**LOC123102963, Actin in Triticum aestivum**

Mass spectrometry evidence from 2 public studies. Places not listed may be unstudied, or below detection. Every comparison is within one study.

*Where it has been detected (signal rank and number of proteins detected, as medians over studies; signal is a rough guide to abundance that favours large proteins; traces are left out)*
- leaf: no. 670 of 4100 (1 study)
- root: no. 1400 of 6100 (1 study)

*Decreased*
- drought (20% PEG-6000, 8 days) vs control [leaves of hydroponically grown wheat seedlings (cultivar Leningradskaya 6)]: 1.5x (n=3)